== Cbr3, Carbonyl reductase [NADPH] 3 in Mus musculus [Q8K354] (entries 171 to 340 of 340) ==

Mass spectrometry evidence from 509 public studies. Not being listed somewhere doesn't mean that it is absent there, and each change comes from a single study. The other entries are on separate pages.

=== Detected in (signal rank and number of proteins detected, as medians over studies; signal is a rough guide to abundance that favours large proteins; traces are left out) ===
- pancreatic ductal adenocarcinoma xenograft (Homo sapiens with Mus musculus) | #1800 of 2800 (1 study)
- spinal cord | #2400 of 5300 (2 studies, 2300 to 2600)
- lung tumor | #2400 of 5000 (2 studies, 2200 to 2500)
- cortical neurons | #2800 of 6900 (3 studies, 2500 to 6000)
- colon (Mus musculus with Citrobacter rodentium) | #2400 of 4700 (1 study)
- hepatoma cells | #3200 of 8600 (1 study)
- spinal cord macrophages | #3200 of 8400 (1 study)
- J774A.1 cells | #2700 of 5900 (1 study)
- MEF cells | #2500 of 5100 (1 study)
- Hepa 1-6 cells | #3100 of 7800 (1 study)
- muscle-tendon junction | #2100 of 3400 (1 study)
- retina | #2400 of 4600 (8 studies, middle half 2000 to 2700)
- small intestine | #2800 of 6000 (2 studies, 2200 to 3400)
- liver endothelial cells | #2300 of 4100 (1 study)
- N9 microglia | #2900 of 6300 (1 study)
- MutuDC cells | #3000 of 6400 (1 study)
- forebrain excitatory neurons | #2600 of 4700 (1 study)
- heart | #2600 of 4800 (12 studies, middle half 1800 to 3000)
- late 1-cell embryo | #2800 of 5200 (2 studies, 2300 to 3200)
- late 2-cell embryo | #2800 of 5200 (2 studies, 2200 to 3300)
- circle of Willis | #2400 of 4000 (1 study)
- mammary xenograft tumor (Homo sapiens with Mus musculus) | #3500 of 8100 (1 study)
- calvaria | #2600 of 4600 (1 study)
- heart left ventricle | #2700 of 4600 (2 studies, 2600 to 2700)
- retinal progenitor cells | #2800 of 4700 (1 study)
- mini-oocytes | #3200 of 6000 (1 study)
- right ventricle | #3000 of 4900 (3 studies, 2300 to 3000)
- inhibitory forebrain neurons | #2600 of 3800 (1 study)
- pancreas | #3700 of 7400 (2 studies, 3600 to 3800)
- diaphragm | #3400 of 6100 (1 study)
- ileum | #3400 of 6100 (1 study)
- left ventricle | #3100 of 4900 (4 studies, 2300 to 3300)
- primary hepatocytes | #3100 of 4900 (2 studies, 3100 to 3200)
- cortical GFP-negative cells | #3100 of 4700 (1 study)
- blood myeloid cells | #3700 of 6000 (1 study)
- B16 cells | #3600 of 5600 (1 study)
- immortalized bone marrow-derived macrophages | #3900 of 6300 (1 study)
- pancreatic cancer cells | #4200 of 7100 (1 study)
- neuroblastoma tumor | #4600 of 8200 (2 studies, 2800 to 6400)
- forearm bone | #4400 of 6400 (1 study)

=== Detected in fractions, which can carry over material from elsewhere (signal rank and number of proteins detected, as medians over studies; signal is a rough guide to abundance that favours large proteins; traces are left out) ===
- cerebral cortex, cytosol | #270 of 8200 (1 study)
- mesothelial cells, cytosol | #200 of 4200 (1 study)
- hippocampus, cytosol | #270 of 7800 (1 study)
- striatum, extracellular vesicles | #120 of 790 (1 study)
- cerebral cortex, synaptosomes | #640 of 8100 (1 study)
- bone marrow neutrophils, neutrophil extracellular traps (Mus musculus with SFTS virus) | #470 of 4200 (1 study)
- striatum synaptosomes, synaptosomes | #370 of 2500 (1 study)
- embryonic fibroblasts, cytoplasm | #400 of 2000 (1 study)
- cancer-associated fibroblasts, culture medium | #530 of 3400 (1 study)
- hippocampus, synaptosomes | #770 of 6600 (2 studies, 710 to 830)
- bone marrow-derived macrophages, culture medium | #340 of 1200 (1 study)
- brain microvessels, microvascular fragments | #1100 of 9100 (1 study)
- mesothelial cells, membranes | #1100 of 6000 (1 study)
- intestinal organoids, mitochondria | #720 of 2700 (1 study)
- astrocytes, culture medium | #840 of 3400 (1 study)
- C2C12 cells, cytoplasm | #1300 of 6900 (1 study)
- liver, extracellular matrix | #850 of 2800 (1 study)
- embryonic stem cells, nucleus | #1000 of 4200 (1 study)
- small intestinal epithelial cells, cytosol | #1100 of 4900 (1 study)
- lung, extracellular vesicles | #1100 of 3600 (1 study)
- striatum, synaptosomes | #1600 of 7800 (1 study)
- brain endothelial cells, extracellular vesicles | #1300 of 4900 (1 study)
- epiblast stem cells, chromatin | #1200 of 4000 (1 study)
- lung, nuclear extract | #1600 of 7400 (1 study)
- stem cells, chromatin | #1400 of 4600 (1 study)
- embryonic stem cells, chromatin | #1900 of 7900 (1 study)
- cerebral cortex, synaptoneurosomes | #2100 of 8600 (1 study)

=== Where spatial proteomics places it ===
- cytosol | E14TG2a cells
- cytoplasm | liver

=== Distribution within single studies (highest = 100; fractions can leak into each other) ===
- liver mitochondria 100, brown adipose tissue mitochondria 14, heart mitochondria 6, kidney mitochondria 3
- mesangial cells 100, glomerular endothelial cells 43, podocytes 4
- 4-cell embryo 100, late 2-cell embryo 93, 8-cell embryo 89, late 1-cell embryo 84, down to blastocyst 15
- cultured microglia 100, microglia 80
- brain 100, liver 40, kidney 37
- stomach 100, gonadal adipose tissue 58, subcutaneous white adipose tissue 41, brain 33, down to liver 4
- paw skin 100, sciatic nerve 55, dorsal root ganglion 23, dorsal spinal cord 13

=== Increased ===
- 4 weeks vs 1 week of age — brain of C57BL/6J mice — 2.5-fold (n=9)
- germline Ucp1 knockout vs wild type — brown adipose tissue of adult mice — 5.3-fold (n=8)
- Emc3 knockout vs floxed control — brown adipose tissue of mice — 4.4-fold (n=3)
- Igf2 GGCT motif deletion vs wild type — C2C12 mouse myoblast cell lysates — 2.4-fold
- sorafenib vs DMSO — C2C12 mouse myotubes — 1.8-fold (n=3)
- 24 h starvation vs untreated — cultured Kras-driven mouse cancer cells (PMXS vector control line) — 1.3-fold (n=3)
- ZNG1 mutant vs wild type, both with Beng50 — cultured mouse cells with mutant ZNG1 vs cultured mouse cells with wild-type ZNG1 — 2.4-fold (n=4)
- day 3 vs day 0 of reprogramming, wild-type — mouse embryonic fibroblasts and early iPSC colonies during reprogramming with Yamanaka factors — 3.9-fold (n=3)
- day 3 vs day 0 of reprogramming, CYLD-deficient — mouse embryonic fibroblasts and early iPSC colonies during reprogramming with Yamanaka factors — 3.4-fold (n=3)
- Wdr7 knockout vs control sgRNA — post-nuclear supernatant of doxycycline-induced Cas9 mouse embryonic fibroblasts — 1.8-fold (n=4)
- epiblast-like cells (48 h differentiation) vs naive embryonic stem cells, both wild type — epiblast-like cells differentiated for 48 h from mouse J1 embryonic stem cells vs naive mouse J1 embryonic stem cells cultured in 2i/LIF — 2.1-fold (n=3)
- 8 weeks high-fat diet vs 8 weeks regular chow — epididymal visceral white adipose tissue of mice — 3.2-fold (n=5)
- 4 weeks high-fat diet then 4 weeks chow vs 8 weeks regular chow — epididymal visceral white adipose tissue of mice — 4.8-fold (n=5)
- 48 h vs 0 h — mouse embryonic stem cell-derived gastruloids — 3.2-fold (n=3)
- 72 h vs 0 h — mouse embryonic stem cell-derived gastruloids — 1.8-fold (n=3)
- 96 h vs 0 h — mouse embryonic stem cell-derived gastruloids — 2.3-fold (n=3)
- medium from Atg7 knockout adipocytes vs medium from wild type adipocytes, both on high-fat diet — medium conditioned for 24 h by gonadal white adipose tissue adipocytes from high-fat-diet-fed mice — 2.7-fold (n=4)
- heterozygous Chchd10 mutant knock-in vs wild type — heart tissue of mice — 2.1-fold (n=4)
- 6-AN/Cys@ZIF-8 (24 h) vs untreated — mouse Hepa1-6 hepatoma cells — 1.7-fold (n=4)
- Lrrc58 siRNA B vs scramble siRNA — primary hepatocytes isolated from mouse liver, cultured — 1.3-fold (n=5)
- hypoxia (10% O2) 24 h vs normoxia — mouse HL-1 cardiomyocyte cells — 4.7-fold (n=3)
- hypoxia (10% O2) 48 h vs normoxia — mouse HL-1 cardiomyocyte cells — 5.9-fold (n=3)
- hymeglusin vs untreated control — mouse small intestinal organoids grown in culture — 2.4-fold (n=3)
- differentiated enterocyte-like state (Wnt inhibition with IWP-2) vs crypt-like state (Wnt stimulation with CHIR99021) — mini-gut organoids grown from mouse Lgr5+ intestinal stem cells in Matrigel — 7.9-fold (n=3)
- differentiated (Wnt inhibition, IWP-2) vs crypt-like (Wnt stimulation, CHIR99021) — mini-gut organoids grown in Matrigel from mouse Lgr5+ intestinal stem cells — 7.9-fold (n=3)
- unilateral ureteral obstruction vs sham operation — kidney of adult mice — quantified only in UUO (n=5)
- ischemia-reperfusion injury vs sham, both on control diet — kidney of male mice — 2.1-fold (n=3)
- ischemia-reperfusion injury vs sham, both on methionine-deprived diet — kidney of male mice — 2.7-fold (n=3)
- methionine-deprived diet vs control diet, both after ischemia-reperfusion injury — kidney of male mice — 1.5-fold (n=3)
- Slc33a1 knockout with empty vector vs Slc33a1 cDNA add-back — Slc33a1 knockout KPK mouse lung cancer cells — 1.4-fold (n=3)
- hepatocyte-specific HyD-LIR-Venus expression (Alb-Cre) vs HyD-LIR flox/flox control without Cre — livers of 5-week-old HyD-LIR flox/flox mice — 14-fold
- CDAHFD vs regular chow — liver of mice — 2.5-fold (n=6)
- CCl4 vs olive oil control — liver of male C57BL/6 mice — 1.9-fold (n=3)
- hepatocyte Tsc1 knockout with RagA GTP vs wild type — livers of adult female mice after 24 h fasting — 2.3-fold (n=4)
- liver-specific Lonp1 knockout vs wild type — liver of mice — 2.9-fold (n=3)
- hepatocyte Atg7 knockout with p62 S351A vs control — cytoplasmic fraction of livers from 3-month-old C57BL/6 mice — 50-fold
- C26 tumour-bearing cachexia vs PBS control, both vehicle-treated — liver of adult male CD2F1 mice — 2-fold (n=4)
- Lrrc58 knockdown vs scramble shRNA — liver of adult male C57BL/6J mice — 1.4-fold (n=7)
- high-fat diet vs normal chow diet — liver of mice — 3.1-fold (n=8)
- IL-4 vs untreated — cultured primary mouse mast cells — 1.5-fold (n=4)
- tirapazamine-resistant subline (kept in 5 µM tirapazamine) vs parental line — mouse MH22a hepatoma cells — 2.6-fold (n=3)
- Mettl9 knockout vs wild type — neural stem cells differentiated in culture from mouse E14 embryonic stem cells — 1.8-fold (n=3)
- 14-week-old vs 4-week-old females — sciatic nerve of C57BL/6J mice — 1.7-fold (n=3)
- 4 weeks vs 1 week of age — spleen of C57BL/6J mice — 2.2-fold (n=10)

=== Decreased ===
- low-quality vs standard-quality feeder layer, medium at 16 h — conditioned medium of lethally irradiated mouse 3T3-J2 fibroblast feeder cells — 2.6-fold (n=3)
- Lactobacillus reuteri lysate vs untreated, day 8 of differentiation — 3T3-L1 adipocytes differentiated in culture — 1.6-fold (n=4)
- anti-CD40 (40 h) vs naive — B cells purified from lymph nodes of adult C57BL/6 mice — 2.6-fold (n=3)
- anti-CD40 + IL-4 (40 h) vs naive — B cells purified from lymph nodes of adult C57BL/6 mice — 7.4-fold (n=3)
- anti-IgM (40 h) vs naive — B cells purified from lymph nodes of adult C57BL/6 mice — 3.5-fold (n=3)
- anti-IgM + anti-CD40 (40 h) vs naive — B cells purified from lymph nodes of adult C57BL/6 mice — 4.3-fold (n=3); this study has 2 more such comparisons
- LPS (48 h) vs unchallenged, mannose receptor knockout mice — bronchoalveolar lavage fluid of mice — 2.9-fold
- germ-free vs conventional microbiota — cecum of adult female C57BL/6J mice — 2.5-fold (n=7)
- Citrobacter rodentium infection (14 days) vs uninfected, in epithelial Dhps-deleted mice — isolated colonic epithelial cells of mice — 2.2-fold (n=3)
- wild-type C. rodentium-attached cells (6 dpi) vs uninfected — EpCAM+ colonic epithelial cells sorted from distal colon of C57BL/6 mice — 1.9-fold (n=3)
- CRM12 C. rodentium-attached cells (6 dpi) vs uninfected — EpCAM+ colonic epithelial cells sorted from distal colon of C57BL/6 mice — 2.1-fold (n=3)
- C. rodentium-attached vs non-attached cells, wild-type infection at 6 dpi — EpCAM+ colonic epithelial cells sorted from distal colon of C57BL/6 mice — 1.4-fold (n=3)
- C. rodentium-attached vs non-attached cells, CRM12 infection at 6 dpi — EpCAM+ colonic epithelial cells sorted from distal colon of C57BL/6 mice — 1.4-fold (n=3)
- CYLD-deficient vs wild-type, day 3 of reprogramming — mouse embryonic fibroblasts and early iPSC colonies during reprogramming with Yamanaka factors — 2.1-fold (n=3)
- CYLD-deficient vs wild-type, day 4 of reprogramming — mouse embryonic fibroblasts and early iPSC colonies during reprogramming with Yamanaka factors — 1.8-fold (n=3)
- serum/LIF steady state vs 2iL ground state — mouse E14Tg2a embryonic stem cells — 7-fold (n=3)
- epiblast-like stem cells (72 h) vs 2iL ground state — mouse E14Tg2a embryonic stem cells — 2.4-fold (n=3)
- 2iL to serum/LIF for 1 day vs 2iL — mouse E14Tg2a embryonic stem cells — 4.8-fold (n=3)
- 2iL to serum/LIF for 3 days vs 2iL — mouse E14Tg2a embryonic stem cells — 3-fold (n=3); this study has 2 more such comparisons
- mTOR inhibitor (48 h) vs untreated — mouse E14 embryonic stem cells — 2.2-fold (n=3)
- 120 h vs 0 h — mouse embryonic stem cell-derived gastruloids — 2.3-fold (n=3)
- TGFB1 vs untreated, in wild-type hepatocytes — conditioned medium (secretome) of cultured wild-type mouse hepatocytes — quantified only in WT control (n=4)
- CMTR1 conditional knockout (Emx1-Cre) vs wild type — hippocampus of 10-week-old male mice — 1.3-fold (n=4)
- high-fat diet-induced obesity vs chow-fed control — inguinal white adipose tissue of adult male C57BL/6J mice — 1.8-fold (n=5)
- wild-type Citrobacter rodentium infection vs uninfected — intestinal epithelial cells isolated from the colon of mice — 1.7-fold (n=2)
- Nrf2 knockout vs wild type — mitochondria-enriched fractions from early-passage intestinal organoids of C57BL/6 mice — 19-fold (n=3)
- NPLC0393 vs no NPLC0393, both with CCl4 — liver of male C57BL/6 mice — 1.4-fold (n=3)
- p62 S351A knock-in vs p62 wild type, both with hepatocyte Atg7 knockout — cytoplasmic fraction of livers from 3-month-old C57BL/6 mice — 2.9-fold
- treadmill exercise training vs sedentary, both on a high-fat diet — liver of mice — 2.2-fold (n=8)
- valinomycin with oleic acid vs valinomycin alone — mouse NIH-3T3 fibroblasts — quantified only in Valinomycin (n=3)
- R6/2 vs non-carrier, both with astrocyte-targeted ZFP — striatum of mice — 6.4-fold (n=3)

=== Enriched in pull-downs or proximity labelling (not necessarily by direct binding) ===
- APEX2-CCNF biotinylation with biotin-phenol vs without biotin-phenol — streptavidin pull-downs from mouse N2a cells stably expressing myc-APEX2-CCNF — 2.2-fold (n=3)

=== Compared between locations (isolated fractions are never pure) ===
- secretory progenitors and deep crypt secretory cells vs stem cells — Mus musculus — 1.8-fold lower (n=3)
- tuft cells vs secretory progenitors and deep crypt secretory cells — Mus musculus — 1.9-fold higher (n=3)
- dorsal spinal cord vs dorsal root ganglia — Mus musculus — 1.7-fold lower (n=6)
- BFP-positive vs reporter-negative cells — FACS-sorted cells from mouse embryonic stem cell-derived gastruloids — 3.3-fold higher (n=3)
- GFP-positive vs reporter-negative cells — FACS-sorted cells from mouse embryonic stem cell-derived gastruloids — 1.6-fold higher (n=3)
- kidney vs liver — Mus musculus mitochondria — 31-fold lower (n=5)
- kidney vs brain — Mus musculus — 2.7-fold lower (n=2)
- kidney vs liver, ZT4 — Mus musculus nuclear extract — 4.5-fold higher (n=3)
- kidney vs liver, ZT7 — Mus musculus nuclear extract — 1.7-fold higher (n=3)
- liver vs heart — Mus musculus mitochondria — 16-fold higher (n=5)
- liver vs brain — Mus musculus — 2.5-fold lower (n=2)
- lung vs liver, ZT7 — Mus musculus nuclear extract — 9.8-fold higher (n=3)
- lung vs liver, ZT10 — Mus musculus nuclear extract — 1.9-fold higher (n=3)
- pDC vs cDC1 — Mus musculus — 7.6-fold lower (n=4)
- pDC vs cDC2 — Mus musculus — 2.7-fold lower (n=4)
- podocytes vs endothelial cells — Mus musculus — 11-fold lower (n=5)
- tendon vs central muscle — soleus muscle of mice, dissected into parts — 3.1-fold higher (n=4)
- tendon vs muscle-tendon junction — soleus muscle of mice, dissected into parts — 2.1-fold higher (n=4)